Mitochondrial import receptor subunit TOM70 (Tomm70) in Mus musculus (entries 1 to 235 of 470)

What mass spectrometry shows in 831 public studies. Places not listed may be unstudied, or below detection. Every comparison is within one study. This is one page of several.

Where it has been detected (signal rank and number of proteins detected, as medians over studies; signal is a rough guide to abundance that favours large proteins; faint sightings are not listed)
* NSC-34 cells [#85 of 6300 (1 study)]
* N9 microglia [#130 of 6300 (1 study)]
* prefrontal cortex [#170 of 5600 (4 studies, 130 to 240)]
* spinal cord stem cell cultures [#180 of 4900 (1 study)]
* thalamus [#200 of 5200 (2 studies, 140 to 270)]
* B16-F10 cells [#240 of 7400 (1 study)]
* cortical astrocytes [#270 of 6500 (1 study)]
* LLC cells [#250 of 5500 (1 study)]
* gastric epithelial cells [#250 of 4400 (1 study)]
* ML-1 cells [#320 of 7000 (1 study)]
* striatum [#260 of 4700 (11 studies, middle half 200 to 300)]
* colon epithelium (Mus musculus with Citrobacter rodentium) [#300 of 6300 (1 study)]
* lymph node T cells [#340 of 7000 (1 study)]
* ventral tegmental area [#240 of 3200 (1 study)]
* diaphragm [#340 of 6100 (1 study)]
* cultured hippocampal neurons [#300 of 4400 (1 study)]
* caudate putamen [#190 of 1500 (1 study)]
* primary neurons [#350 of 5000 (2 studies, 250 to 460)]
* nucleus accumbens [#220 of 1700 (4 studies, 88 to 370)]
* brain [#370 of 4700 (44 studies, middle half 250 to 540)]
* T cells [#420 of 6100 (3 studies, 340 to 1200)]
* neural retina [#440 of 6200 (2 studies, 330 to 540)]
* cortico-hippocampal neurons [#350 of 3800 (1 study)]
* spermatocytes [#480 of 7000 (1 study)]
* round spermatids [#460 of 6100 (2 studies, 340 to 570)]
* frontal cortex [#380 of 4200 (3 studies, 350 to 390)]
* embryo head [#510 of 7400 (1 study)]
* colon epithelial cells [#420 of 4700 (5 studies, 220 to 900)]
* TtT/GF cells [#270 of 2000 (1 study)]
* E0771 cells [#480 of 6000 (1 study)]
* cortex [#360 of 3400 (4 studies, 340 to 730)]
* NCU10K cells [#380 of 3600 (1 study)]
* corpus callosum [#450 of 5100 (2 studies, 320 to 570)]
* mixed forebrain culture [#360 of 3300 (1 study)]
* cortical neurons (Mus musculus with West Nile virus) [#440 of 4800 (1 study)]
* MH22a cells [#510 of 6300 (1 study)]
* kidney tubules [#500 of 6100 (2 studies, 460 to 540)]
* cerebral cortex [#440 of 4400 (16 studies, middle half 320 to 600)]
* hippocampus [#420 of 4100 (48 studies, middle half 320 to 620)]
* intestinal crypts [#410 of 3800 (2 studies, 390 to 430)]
* B16 cells [#500 of 5600 (1 study)]
* Neuro-2a cells [#490 of 5200 (4 studies, 330 to 660)]
* spermatogonia [#520 of 5900 (2 studies, 270 to 770)]
* Hoxb8-FL cells [#360 of 2600 (1 study)]
* ventral mesencephalon [#270 of 1500 (1 study)]
* spinal cord neural stem cells [#520 of 5400 (1 study)]
* medial forebrain bundle [#280 of 1500 (1 study)]
* retinal progenitor cells [#500 of 4700 (1 study)]
* hypothalamus [#460 of 3900 (9 studies, middle half 340 to 580)]
* Y1 cells [#440 of 3400 (1 study)]
* hematopoietic progenitor cells [#640 of 6600 (1 study)]
* CGR8 cells [#610 of 6000 (1 study)]
* intestinal organoids [#540 of 4600 (3 studies, 480 to 1100)]
* KPK cells [#480 of 3700 (1 study)]
* preCFU-E bone marrow progenitors [#550 of 4400 (1 study)]
* hepatocytes [#520 of 3900 (5 studies, 260 to 1000)]
* hippocampal neurons [#710 of 7300 (2 studies, 620 to 800)]
* motor cortex [#380 of 2100 (1 study)]
* forebrain excitatory neurons [#580 of 4700 (1 study)]
* olfactory bulb [#510 of 3600 (3 studies, 340 to 650)]
* cortical neurons [#600 of 4900 (9 studies, middle half 450 to 680)]
* spinal cord [#490 of 3300 (6 studies, 300 to 1700)]
* retina [#480 of 3000 (16 studies, middle half 380 to 650)]
* Ba/F3 cells [#630 of 4900 (3 studies, 540 to 720)]
* KP-1 cells [#540 of 3600 (1 study)]
* forebrain [#620 of 4700 (2 studies, 540 to 710)]
* medial prefrontal cortex [#460 of 2400 (1 study)]
* intestine [#810 of 7600 (3 studies, 200 to 1300)]
* preMegE bone marrow progenitors [#610 of 4200 (1 study)]
* lung fibroblasts [#790 of 7100 (1 study)]
* Purkinje cells [#480 of 2600 (1 study)]
* dorsal root ganglion [#840 of 7900 (3 studies, 510 to 950)]
* primary myoblasts [#680 of 5000 (2 studies, 410 to 940)]
* B cells [#740 of 6000 (3 studies, 400 to 960)]
* hippocampal CA pyramidal cell layer [#610 of 3800 (1 study)]
* fibroblasts [#690 of 4800 (1 study)]
* brainstem [#710 of 5000 (2 studies, 680 to 730)]
* LM3 cells [#760 of 5800 (1 study)]
* testis [#750 of 5500 (8 studies, middle half 570 to 950)]
* alveolar type 2 cells [#620 of 3700 (1 study)]
* cerebellum [#600 of 3500 (12 studies, middle half 450 to 670)]
* head [#770 of 5800 (1 study)]
* small intestine epithelium [#660 of 4200 (2 studies, 540 to 780)]
* GT1-7 cells [#620 of 3700 (1 study)]
* skin fibroblasts [#750 of 5400 (1 study)]
* gastruloids [#730 of 5000 (1 study)]
* embryonic stem cells [#720 of 4900 (26 studies, middle half 530 to 940)]
* MEF cells [#740 of 5100 (1 study)]
* hepatoma cells [#970 of 8600 (1 study)]
* activated splenocytes [#750 of 5000 (1 study)]
* blood progenitor cells [#960 of 8300 (1 study)]
* pluripotent stem cells [#880 of 7000 (1 study)]
* left ventricle [#730 of 4700 (6 studies, 380 to 2800)]
* tenocytes [#840 of 6200 (1 study)]
* reticulocytes [#470 of 1900 (1 study)]
* Th17 cells [#730 of 4600 (2 studies, 360 to 1100)]
* left atrium [#780 of 5300 (2 studies, 780 to 790)]
* J774A.1 cells [#840 of 5900 (1 study)]
* dentate gyrus granule cell layer [#670 of 3700 (1 study)]
* heart left ventricle [#590 of 2900 (7 studies, 200 to 940)]
* oocytes [#660 of 3600 (5 studies, 400 to 1400)]
* BMA3.1A7 cells [#830 of 5500 (1 study)]
* spleen B cells [#860 of 5900 (2 studies, 840 to 870)]
* embryo [#830 of 5400 (2 studies, 610 to 1000)]
* suprachiasmatic nucleus [#440 of 1500 (1 study)]
* right ventricle [#780 of 4800 (4 studies, 520 to 2700)]
* liver sinusoidal endothelial cells [#920 of 6500 (1 study)]
* BV-2 cells [#910 of 6100 (4 studies, 670 to 1400)]
* femur [#930 of 6200 (1 study)]
* blood basophils [#720 of 3700 (1 study)]
* dentate gyrus [#730 of 3800 (2 studies, 380 to 1100)]
* thymus [#1000 of 7800 (3 studies, 970 to 1800)]
* brown adipose tissue [#790 of 4300 (11 studies, middle half 700 to 880)]
* lung tumor [#850 of 5000 (2 studies, 720 to 990)]
* right atrium [#900 of 5500 (2 studies, 840 to 970)]
* blastocyst [#790 of 4200 (5 studies, 620 to 1100)]
* late 1-cell embryo [#890 of 5200 (2 studies, 760 to 1000)]
* pericytes [#870 of 5000 (1 study)]
* CLU177 cells [#790 of 4100 (1 study)]
* forearm bone [#990 of 6400 (1 study)]
* primary hepatocytes [#880 of 4900 (2 studies, 810 to 960)]
* activated B cells [#1100 of 7800 (2 studies)]
* MII oocytes [#920 of 5200 (3 studies, 910 to 1400)]
* muscle satellite cells [#660 of 2700 (1 study)]
* circle of Willis [#810 of 4000 (1 study)]
* cortical GFP-negative cells [#810 of 3900 (2 studies, 670 to 950)]
* leukemia stem cells [#1000 of 6100 (2 studies, 670 to 1300)]
* podocytes [#960 of 5500 (2 studies, 920 to 990)]
* late 2-cell embryo [#940 of 5200 (2 studies, 780 to 1100)]
* bone marrow pro/pre-B cells [#840 of 4200 (1 study)]
* hippocampal slice culture [#550 of 1800 (1 study)]
* NIH-3T3 cells [#920 of 4900 (7 studies, 280 to 2400)]
* liver [#880 of 4500 (89 studies, middle half 600 to 1100)]
* 8-cell embryo [#820 of 3900 (2 studies, 720 to 930)]
* glomerular endothelial cells [#840 of 4000 (1 study)]
* peritoneal exudate cells [#910 of 4700 (1 study)]
* thoracic aorta [#1200 of 7900 (1 study)]
* mesangial cells [#790 of 3500 (1 study)]
* heart infarct border zone [#730 of 2900 (1 study)]
* peritoneal mast cells [#930 of 4700 (1 study)]
* epididymal white adipose tissue [#940 of 4800 (3 studies, 530 to 2500)]
* inhibitory forebrain neurons [#840 of 3800 (1 study)]
* pelvis [#1100 of 6100 (1 study)]
* osteoclasts [#800 of 3400 (1 study)]
* cortical projection neurons [#520 of 1400 (1 study)]
* muscle stem cells [#1100 of 5900 (2 studies, 780 to 1300)]
* intestinal epithelial cells [#1200 of 7300 (1 study)]
* pancreatic islets [#1100 of 5700 (6 studies, 830 to 1400)]
* kidney glomerulus [#1300 of 8800 (1 study)]
* AML cells [#1100 of 5600 (1 study)]
* mIMCD-3 cells [#1000 of 5100 (2 studies, 970 to 1000)]
* jejunum [#860 of 3600 (3 studies, 510 to 1200)]
* ovary [#1200 of 6900 (2 studies, 1000 to 1400)]
* adipose tissue [#1200 of 6500 (1 study)]
* RIL-175 cells [#630 of 1900 (1 study)]
* kidney medullary cells [#950 of 4200 (1 study)]
* colon (Mus musculus with Citrobacter rodentium) [#1000 of 4700 (1 study)]
* bEnd.3 cells [#1100 of 5300 (2 studies, 800 to 1400)]
* IMG microglial cells [#1300 of 7700 (2 studies, 1200 to 1400)]
* heart [#890 of 3600 (33 studies, middle half 510 to 1100)]
* kidney [#1100 of 5100 (25 studies, middle half 780 to 1400)]
* reprogrammed hepatocytes [#920 of 3800 (1 study)]
* neural stem cells [#900 of 3600 (4 studies, 600 to 1200)]
* RAW264.7 cells [#1100 of 5100 (4 studies, 1000 to 1600)]
* quadriceps muscle [#850 of 3100 (3 studies, 830 to 1900)]
* stomach [#1300 of 7700 (3 studies, 1300 to 1600)]
* hematopoietic stem cells [#600 of 1500 (3 studies, 520 to 960)]
* glomeruli [#1500 of 9700 (1 study)]
* lung adenocarcinoma cells [#1200 of 5500 (1 study)]
* flexor digitorum brevis muscle [#640 of 1700 (1 study)]
* calvarial osteoblasts [#1100 of 4800 (1 study)]
* sciatic nerve [#1300 of 6400 (5 studies, 700 to 2200)]
* C2C12 cells [#1200 of 6100 (2 studies)]
* CD8+ T cells [#1300 of 6500 (14 studies, middle half 840 to 1700)]
* liver endothelial cells [#1000 of 4100 (1 study)]
* Hoxb8 progenitor cells [#1100 of 4800 (1 study)]
* embryonic fibroblasts [#1100 of 4800 (26 studies, middle half 830 to 1300)]
* distal colon [#1200 of 6000 (1 study)]
* embryonic cerebral cortex [#1300 of 6200 (2 studies, 1000 to 1500)]
* immortalized bone marrow-derived macrophages [#1100 of 4400 (5 studies, 440 to 2500)]
* pancreas [#1400 of 7400 (2 studies, 1100 to 1600)]
* spleen [#1300 of 7000 (10 studies, middle half 1000 to 1500)]
* proximal colon [#1200 of 5900 (1 study)]
* calvaria [#1100 of 4600 (1 study)]
* pancreatic cancer cells [#1400 of 7100 (1 study)]
* small cell lung cancer cells [#1200 of 5700 (1 study)]
* pancreatic cancer organoids [#1200 of 5100 (1 study)]
* MPC3 cells [#820 of 2500 (1 study)]
* EpH4 cells [#700 of 1800 (1 study)]
* lymph node fibroblastic reticular cells [#860 of 2800 (1 study)]
* cytotoxic T cells [#1300 of 6600 (5 studies, 1200 to 1800)]
* brain endothelial cells [#1100 of 4300 (5 studies, 900 to 1500)]
* visceral adipose tissue [#1300 of 6300 (2 studies)]
* marginal zone B cells [#1200 of 4900 (1 study)]
* splenic marginal zone B cells [#1200 of 4900 (1 study)]
* cecum [#1100 of 4200 (1 study)]
* Hoxb8-derived macrophages [#1200 of 5100 (2 studies, 1100 to 1400)]
* back skin [#1000 of 3600 (1 study)]
* large intestine [#1400 of 7300 (1 study)]
* 4-cell embryo [#1000 of 3600 (2 studies, 810 to 1200)]
* bone marrow-derived dendritic cells (Mus musculus with Murine coronavirus) [#860 of 2600 (1 study)]
* cortical thymic epithelial cells [#920 of 2900 (1 study)]
* Pfa1 cells [#1100 of 4100 (1 study)]
* submandibular gland [#1100 of 3900 (1 study)]
* morula [#980 of 3300 (3 studies, 740 to 1000)]
* splenic red pulp macrophages [#1400 of 6400 (1 study)]
* immortalized macrophages [#1000 of 3400 (2 studies, 780 to 1200)]
* microglia [#1300 of 5600 (10 studies, middle half 1200 to 1500)]
* neuroblastoma tumor [#1600 of 8200 (2 studies, 1000 to 2100)]
* lineage-negative bone marrow cells [#1100 of 4000 (1 study)]
* natural killer cells [#1200 of 4600 (2 studies, 930 to 1500)]
* cardiac outflow tract [#1400 of 6200 (1 study)]
* macrophages [#1300 of 5500 (2 studies)]
* intestinal crypt (Paneth cell-enriched) [#560 of 1000 (1 study)]
* ileum [#1100 of 3800 (2 studies, 1000 to 1200)]
* bone marrow neutrophils [#1100 of 3700 (4 studies, 560 to 1500)]
* subcutaneous adipose tissue [#1400 of 6200 (2 studies, 1200 to 1600)]
* cardiac endothelial cells [#840 of 2100 (1 study)]
* lens [#1000 of 3100 (2 studies, 670 to 1400)]
* bone marrow inflammatory monocytes [#1500 of 6700 (1 study)]
* AML12 cells [#1400 of 5600 (2 studies, 1200 to 1600)]
* pulmonary artery smooth muscle cells [#870 of 2200 (1 study)]
* CD4+ T cells [#1400 of 6100 (9 studies, middle half 940 to 1900)]
* MIN6 cells [#1400 of 5600 (2 studies, 750 to 2100)]
* LSK hematopoietic stem and progenitor cells [#740 of 1500 (1 study)]
* Paneth cells (Mus musculus with Salmonella enterica) [#1300 of 4600 (1 study)]
* gonadal adipose tissue [#1500 of 6400 (1 study)]
* bone marrow-derived macrophages [#1400 of 5600 (10 studies, middle half 1100 to 1900)]
* gonadal white adipocytes [#1700 of 7600 (1 study)]
* 3T3-L1 adipocytes [#1000 of 3000 (1 study)]
* activated T cells [#920 of 2300 (1 study)]
* fetal liver HSPCs [#1200 of 3800 (1 study)]
* MutuDC cells [#1600 of 6400 (1 study)]
* glomerulus [#1400 of 5100 (4 studies, 940 to 1900)]
* intestinal smooth muscle [#600 of 960 (1 study)]